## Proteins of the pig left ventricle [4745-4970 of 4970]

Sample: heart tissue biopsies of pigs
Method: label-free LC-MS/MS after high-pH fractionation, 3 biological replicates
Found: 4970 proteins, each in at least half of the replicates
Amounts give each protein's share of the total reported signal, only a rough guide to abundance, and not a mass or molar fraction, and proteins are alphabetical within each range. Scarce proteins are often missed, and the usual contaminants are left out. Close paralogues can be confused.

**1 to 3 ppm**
AAAS (achalasia, adrenocortical insufficiency, alacrimia) [ENSSSCP00000000283]; ABCD3 (Sus scrofa ATP-binding cassette, sub-family D (ALD), member 3 (ABCD3), mRNA.) [ENSSSCP00000023719]; ACACA (acetyl-CoA carboxylase alpha) [ENSSSCP00000018749]; ADCK5 (aarF domain containing kinase 5) [ENSSSCP00000006316]; ADCY5 (Uncharacterized protein) [ENSSSCP00000020757]; ADGRL2 (latrophilin 2) [ENSSSCP00000004069]; AKAP8L (A kinase (PRKA) anchor protein 8-like) [ENSSSCP00000014711]; AP3D1 [ENSSSCP00000014299]; ARID1A (AT rich interactive domain 1A (SWI-like)) [ENSSSCP00000003862]; ARID1B [ENSSSCP00000004391].
ATAT1 (Sus scrofa alpha tubulin acetyltransferase 1 (ATAT1), mRNA.) [ENSSSCP00000030388]; BAD (BCL2-associated agonist of cell death) [ENSSSCP00000013860]; BIRC6 (baculoviral IAP repeat containing 6) [ENSSSCP00000009078]; C19orf47 (chromosome 19 open reading frame 47) [ENSSSCP00000023911]; C2CD5 (Uncharacterized protein) [ENSSSCP00000000599]; C2orf76 (chromosome 2 open reading frame 76) [ENSSSCP00000016658]; C6H16orf80 (cilia and flagella associated protein 20) [ENSSSCP00000003025]; CD200 (CD200 molecule) [ENSSSCP00000024858]; CDK2 (cyclin-dependent kinase 2) [ENSSSCP00000000392]; CMSS1 (cms1 ribosomal small subunit homolog (yeast)) [ENSSSCP00000012753].
CMTR1 [ENSSSCP00000001713]; CPSF1 (cleavage and polyadenylation specific factor 1, 160kDa) [ENSSSCP00000006315]; CSAD (cysteine sulfinic acid decarboxylase) [ENSSSCP00000000274]; CTSH (Pro-cathepsin H) [O46427]; DACH1 (Uncharacterized protein) [ENSSSCP00000010097]; DDX60 (DEAD (Asp-Glu-Ala-Asp) box polypeptide 60) [ENSSSCP00000010380]; DHX8 (DEAH (Asp-Glu-Ala-His) box polypeptide 8) [ENSSSCP00000018412]; DPT (Dermatopontin) [ENSSSCP00000006714]; ELMOD2 (ELMO/CED-12 domain containing 2) [ENSSSCP00000009664]; ELP5 (Uncharacterized protein) [ENSSSCP00000028173].
ENSSSCG00000001675 (Uncharacterized protein) [ENSSSCP00000001822]; ENSSSCG00000002260 (Uncharacterized protein) [ENSSSCP00000002455]; ENSSSCG00000003636 [ENSSSCP00000003941]; ENSSSCG00000003647 (Uncharacterized protein) [ENSSSCP00000003952]; ENSSSCG00000003839 (phosphatidic acid phosphatase type 2B) [ENSSSCP00000004155]; ENSSSCG00000005064 (N(alpha)-acetyltransferase 30, NatC catalytic subunit) [ENSSSCP00000005443]; ENSSSCG00000005982 (WDYHV motif containing 1) [ENSSSCP00000006390]; ENSSSCG00000009721 (Uncharacterized protein) [ENSSSCP00000010381]; ENSSSCG00000012330 [ENSSSCP00000013122]; ENSSSCG00000013776 (DEAD (Asp-Glu-Ala-Asp) box polypeptide 39A) [ENSSSCP00000014647].
ENSSSCG00000014087 (Uncharacterized protein) [ENSSSCP00000014979]; ENSSSCG00000016757 (Uncharacterized protein) [ENSSSCP00000017747]; ENSSSCG00000017833 (Uncharacterized protein) [ENSSSCP00000018893]; ENSSSCG00000021194 (Uncharacterized protein) [ENSSSCP00000024214]; ENSSSCG00000021660 (RAB31, member RAS oncogene family) [ENSSSCP00000024005]; ENSSSCG00000021699 (Uncharacterized protein) [ENSSSCP00000026078]; ENSSSCG00000022453 (Uncharacterized protein) [ENSSSCP00000026615]; ENSSSCG00000022796 (Uncharacterized protein) [ENSSSCP00000020819]; ENSSSCG00000023179 (Uncharacterized protein) [ENSSSCP00000027190]; ENSSSCG00000024391 (ER membrane protein complex subunit 10) [ENSSSCP00000022640].
ENSSSCG00000026252 [ENSSSCP00000026494]; ENSSSCG00000026327 (Uncharacterized protein) [ENSSSCP00000023871]; ENSSSCG00000028041 (CREB regulated transcription coactivator 3) [ENSSSCP00000023371]; ENSSSCG00000028564 [ENSSSCP00000027231]; ENSSSCG00000028724 (Uncharacterized protein) [ENSSSCP00000020458]; ENSSSCG00000029033 (Uncharacterized protein) [ENSSSCP00000024143]; ENSSSCG00000029880 (Uncharacterized protein) [ENSSSCP00000021783]; ENTPD6 (ectonucleoside triphosphate diphosphohydrolase 6 (putative)) [ENSSSCP00000023417]; ERO1B [ENSSSCP00000010823]; FAM207A (family with sequence similarity 207, member A) [ENSSSCP00000024370].
FASTKD2 (FAST kinase domains 2) [ENSSSCP00000017094]; FGF2 (fibroblast growth factor 2 (basic)) [ENSSSCP00000009695]; FRYL (Uncharacterized protein) [ENSSSCP00000009409]; GAP43 (growth associated protein 43) [ENSSSCP00000027561]; GATA4 (GATA binding protein 4) [ENSSSCP00000027951]; GLB1 [ENSSSCP00000023183]; GLYCTK (glycerate kinase) [ENSSSCP00000012184]; GPLD1 (glycosylphosphatidylinositol specific phospholipase D1) [ENSSSCP00000001160]; HERC1 [ENSSSCP00000004918]; HMG20A (Uncharacterized protein) [ENSSSCP00000025122].
IGSF3 (immunoglobulin superfamily, member 3) [ENSSSCP00000007185]; IMPACT (Uncharacterized protein) [ENSSSCP00000004021]; IRF9 (interferon regulatory factor 9) [ENSSSCP00000002188]; ITPKC (inositol-trisphosphate 3-kinase C) [ENSSSCP00000003250]; KATNB1 (katanin p80 (WD repeat containing) subunit B 1) [ENSSSCP00000003032]; KCNJ5 (G protein-activated inward rectifier potassium channel 4) [O02670]; L1CAM (L1 cell adhesion molecule) [ENSSSCP00000013596]; LCN2 (Sus scrofa lipocalin 2 (LCN2), mRNA.) [ENSSSCP00000006041]; LDLRAP1 (low density lipoprotein receptor adaptor protein 1) [ENSSSCP00000003851]; LSG1 (large 60S subunit nuclear export GTPase 1) [ENSSSCP00000012598].
MAN2A1 (mannosidase, alpha, class 2A, member 1) [ENSSSCP00000015100]; MBD3 (methyl-CpG binding domain protein 3) [ENSSSCP00000014284]; MBOAT2 (membrane bound O-acyltransferase domain containing 2) [ENSSSCP00000019391]; MCU (mitochondrial calcium uniporter) [ENSSSCP00000010970]; MORF4L1 (mortality factor 4 like 1) [ENSSSCP00000001932]; MRVI1 (murine retrovirus integration site 1 homolog) [ENSSSCP00000023605]; MTHFD2L (methylenetetrahydrofolate dehydrogenase (NADP+ dependent) 2-like) [ENSSSCP00000009562]; NBN (nibrin) [ENSSSCP00000006536]; NCOA7 (nuclear receptor coactivator 7) [ENSSSCP00000004560]; NF1 (Uncharacterized protein) [ENSSSCP00000018804].
NT5C (5, 3-nucleotidase, cytosolic) [ENSSSCP00000026452]; PES1 (Sus scrofa pescadillo homolog 1, containing BRCT domain (zebrafish) (PES1), mRNA.) [ENSSSCP00000010681]; PJA2 (Uncharacterized protein) [ENSSSCP00000015099]; POU2F1 (POU class 2 homeobox 1) [ENSSSCP00000006729]; PPIL4 (peptidylprolyl isomerase (cyclophilin)-like 4) [ENSSSCP00000023314]; PPM1L (protein phosphatase, Mg2+/Mn2+ dependent, 1L) [ENSSSCP00000027387]; PTPRM (protein tyrosine phosphatase, receptor type, M) [ENSSSCP00000021586]; PTX3 (pentraxin 3, long) [ENSSSCP00000012497]; RASAL2 (RAS protein activator like 2) [ENSSSCP00000016453]; RBFA (ribosome binding factor A (putative)) [ENSSSCP00000006187].
RBM5 (RNA binding motif protein 5) [ENSSSCP00000012148]; RCOR1 (REST corepressor 1) [ENSSSCP00000002734]; RHAG (Rh-associated glycoprotein) [ENSSSCP00000001892]; RRM2B (ribonucleotide reductase M2 B (TP53 inducible)) [ENSSSCP00000006468]; SACS [ENSSSCP00000025422]; SCIN (scinderin) [ENSSSCP00000016281]; SH3BP1 (Uncharacterized protein) [ENSSSCP00000020316]; SMAP2 (Sus scrofa small ArfGAP2 (SMAP2), mRNA.) [ENSSSCP00000004304]; SPART (Uncharacterized protein) [ENSSSCP00000025438]; SYNE3 (spectrin repeat containing, nuclear envelope family member 3) [ENSSSCP00000002702].
THBS3 (thrombospondin 3) [ENSSSCP00000006952]; TMEM115 (transmembrane protein 115) [ENSSSCP00000012165]; TMTC3 (transmembrane and tetratricopeptide repeat containing 3) [ENSSSCP00000000990]; TP53BP2 (tumor protein p53 binding protein 2) [ENSSSCP00000011612]; TRMT5 (tRNA methyltransferase 5) [ENSSSCP00000020444]; TRMU (tRNA 5-methylaminomethyl-2-thiouridylate methyltransferase) [ENSSSCP00000000008]; TYW5 (Uncharacterized protein) [ENSSSCP00000017043]; UBLCP1 (ubiquitin-like domain containing CTD phosphatase 1) [ENSSSCP00000018055]; UIMC1 (ubiquitin interaction motif containing 1) [ENSSSCP00000026135]; UPF3B (UPF3 regulator of nonsense transcripts homolog B (yeast)) [ENSSSCP00000013415].
USF2 (Uncharacterized protein) [ENSSSCP00000003106]; USP2 (Ubiquitin carboxyl-terminal hydrolase) [ENSSSCP00000023715]; VEZF1 (Uncharacterized protein) [ENSSSCP00000023901]; VPS39 (vacuolar protein sorting 39 homolog (S. cerevisiae)) [ENSSSCP00000005101]; VPS50 (Uncharacterized protein) [ENSSSCP00000020880]; WAPL (wings apart-like homolog (Drosophila)) [ENSSSCP00000011045]; WDR70 (WD repeat domain 70) [ENSSSCP00000017848]; XRN1 (5-3 exoribonuclease 1) [ENSSSCP00000012447]; ZC3H7A (zinc finger CCCH-type containing 7A) [ENSSSCP00000008428]; ZNF384 (zinc finger protein 384) [ENSSSCP00000000748].
ZNF629 (Uncharacterized protein) [ENSSSCP00000008308].

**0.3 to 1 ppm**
ADAM22 (ADAM metallopeptidase domain 22) [ENSSSCP00000016222]; ADGRA2 (G protein-coupled receptor 124) [ENSSSCP00000016771]; AJUBA (ajuba LIM protein) [ENSSSCP00000020469]; ANKRD44 (ankyrin repeat domain 44) [ENSSSCP00000017029]; ARHGAP6 (Rho GTPase activating protein 6) [ENSSSCP00000029544]; ATP13A3 (ATPase type 13A3) [ENSSSCP00000012596]; BECN1 (beclin 1, autophagy related) [ENSSSCP00000018420]; BUD31 (BUD31 homolog (S. cerevisiae)) [ENSSSCP00000008133]; C15orf48 (chromosome 15 open reading frame 48) [ENSSSCP00000005030]; C3orf33 (chromosome 3 open reading frame 33) [ENSSSCP00000022359]; C7orf25 (chromosome 7 open reading frame 25) [ENSSSCP00000017752]; CAB39L (calcium binding protein 39-like) [ENSSSCP00000010028]; CDK13 (cyclin-dependent kinase 13) [ENSSSCP00000017763]; CHUK (Sus scrofa conserved helix-loop-helix ubiquitous kinase (CHUK), mRNA.) [ENSSSCP00000029824]; COG6 (component of oligomeric golgi complex 6) [ENSSSCP00000009999]; CPQ [ENSSSCP00000006498]; CYP20A1 (cytochrome P450, family 20, subfamily A, polypeptide 1) [ENSSSCP00000025054].
DAD1 (Sus scrofa defender against cell death 1 (DAD1), mRNA.) [ENSSSCP00000002240]; DDX28 (DEAD (Asp-Glu-Ala-Asp) box polypeptide 28) [ENSSSCP00000021251]; DHPS (deoxyhypusine synthase) [ENSSSCP00000014593]; DNAJC21 (DnaJ (Hsp40) homolog, subfamily C, member 21) [ENSSSCP00000017827]; DOCK1 (Uncharacterized protein) [ENSSSCP00000011458]; EIF4E2 (eukaryotic translation initiation factor 4E family member 2) [ENSSSCP00000017257]; ELANE (elastase, neutrophil expressed) [ENSSSCP00000024494]; ENSSSCG00000001038 (Uncharacterized protein) [ENSSSCP00000001109]; ENSSSCG00000001979 (Uncharacterized protein) [ENSSSCP00000002162]; ENSSSCG00000002345 (Uncharacterized protein) [ENSSSCP00000002544]; ENSSSCG00000003679 (Uncharacterized protein) [ENSSSCP00000003984]; ENSSSCG00000005739 (general transcription factor IIIC, polypeptide 5, 63kDa) [ENSSSCP00000006148]; ENSSSCG00000020757 (Uncharacterized protein) [ENSSSCP00000023082]; ENSSSCG00000021432 (Uncharacterized protein) [ENSSSCP00000021216]; ENSSSCG00000023531 (integrator complex subunit 4) [ENSSSCP00000020721]; ENSSSCG00000023626 (Uncharacterized protein) [ENSSSCP00000019854]; ENSSSCG00000024033 (Uncharacterized protein) [ENSSSCP00000023863].
ENSSSCG00000026016 (Uncharacterized protein) [ENSSSCP00000021105]; ENSSSCG00000026054 (Uncharacterized protein) [ENSSSCP00000027210]; ENSSSCG00000026638 (Sus scrofa B-cell CLL/lymphoma 10 (BCL10), mRNA.) [ENSSSCP00000007407]; ENSSSCG00000026772 (Uncharacterized protein) [ENSSSCP00000007406]; ENSSSCG00000027092 (Uncharacterized protein) [ENSSSCP00000019792]; ENSSSCG00000027146 (galactosidase, alpha) [ENSSSCP00000026319]; FAM160A2 (family with sequence similarity 160, member A2) [ENSSSCP00000015562]; FAM20B (family with sequence similarity 20, member B) [ENSSSCP00000016458]; FGD4 (FYVE, RhoGEF and PH domain containing 4) [ENSSSCP00000000560]; FHOD1 (formin homology 2 domain containing 1) [ENSSSCP00000024149]; FKBP14 (FK506 binding protein 14, 22 kDa) [ENSSSCP00000024098]; GAB2 (Uncharacterized protein) [ENSSSCP00000015812]; GCC2 (GRIP and coiled-coil domain containing 2) [ENSSSCP00000008689]; GPATCH11 (G patch domain containing 11) [ENSSSCP00000009063]; KATNAL1 (katanin p60 subunit A-like 1) [ENSSSCP00000009954]; KIAA0930 [ENSSSCP00000000019]; KIF3B (kinesin family member 3B) [ENSSSCP00000007716].
KSR1 (kinase suppressor of ras 1) [ENSSSCP00000018809]; KXD1 (KxDL motif containing 1) [ENSSSCP00000014786]; LPCAT2 (lysophosphatidylcholine acyltransferase 2) [ENSSSCP00000003048]; MARK2 (MAP/microtubule affinity-regulating kinase 2) [ENSSSCP00000013878]; MINK1 (Uncharacterized protein) [ENSSSCP00000018973]; MTMR14 (myotubularin related protein 14) [ENSSSCP00000012304]; MXRA8 (matrix-remodelling associated 8) [ENSSSCP00000024935]; NACC1 (nucleus accumbens associated 1, BEN and BTB (POZ) domain containing) [ENSSSCP00000014620]; NDEL1 (Uncharacterized protein) [ENSSSCP00000020110]; NHSL1 (NHS-like 1) [ENSSSCP00000004482]; NME7 (NME/NM23 family member 7) [ENSSSCP00000006710]; PLEKHA1 (pleckstrin homology domain containing, family A (phosphoinositide binding specific) member 1) [ENSSSCP00000011406]; PLEKHA5 (Uncharacterized protein) [ENSSSCP00000000619]; PLPP6 (phosphatidic acid phosphatase type 2 domain containing 2) [ENSSSCP00000005611]; POLD2 (polymerase (DNA directed), delta 2, accessory subunit) [ENSSSCP00000017743]; PRPF18 (Uncharacterized protein) [ENSSSCP00000027625]; PTPN12 (protein tyrosine phosphatase, non-receptor type 12) [ENSSSCP00000016338].
QTRT1 (queuine tRNA-ribosyltransferase 1) [ENSSSCP00000014491]; R3HDM2 (Uncharacterized protein) [ENSSSCP00000024177]; RCHY1 (ring finger and CHY zinc finger domain containing 1, E3 ubiquitin protein ligase) [ENSSSCP00000009571]; RPP38 (ribonuclease P/MRP 38kDa subunit) [ENSSSCP00000021772]; RYBP (RING1 and YY1 binding protein) [ENSSSCP00000022280]; SAMD4B (Uncharacterized protein) [ENSSSCP00000029917]; SAP130 (Sin3A-associated protein, 130kDa) [ENSSSCP00000016808]; SDF4 (stromal cell derived factor 4) [ENSSSCP00000003613]; SELK (Sus scrofa selenoprotein K (SELK), mRNA.) [ENSSSCP00000012212]; SF3B6 (splicing factor 3b, subunit 6, 14kDa) [ENSSSCP00000009157]; SH3PXD2A (SH3 and PX domains 2A) [ENSSSCP00000011298]; SLC25A29 (solute carrier family 25 (mitochondrial carnitine/acylcarnitine carrier), member 29) [ENSSSCP00000002728]; SLC25A40 (solute carrier family 25, member 40) [ENSSSCP00000020586]; STC2 (stanniocalcin 2) [ENSSSCP00000017993]; SUSD2 (sushi domain containing 2) [ENSSSCP00000022178]; SYN1 (Sus scrofa synapsin I (SYN1), mRNA.) [ENSSSCP00000028857]; TACC1 (transforming, acidic coiled-coil containing protein 1) [ENSSSCP00000016760].
TBC1D8 (TBC1 domain family, member 8 (with GRAM domain)) [ENSSSCP00000008720]; TMOD2 (tropomodulin 2 (neuronal)) [ENSSSCP00000004987]; TRIM26 (tripartite motif containing 26) [ENSSSCP00000001310]; TSPAN31 (tetraspanin 31) [ENSSSCP00000026670]; TTI2 (TELO2 interacting protein 2) [ENSSSCP00000016779]; VPS52 (vacuolar protein sorting 52 homolog (S. cerevisiae)) [ENSSSCP00000001630]; XPA (xeroderma pigmentosum, complementation group A) [ENSSSCP00000005761]; YTHDC2 (YTH domain containing 2) [ENSSSCP00000015118]; ZC3H8 (zinc finger CCCH-type containing 8) [ENSSSCP00000008646]; ZNF143 (zinc finger protein 143) [ENSSSCP00000022191].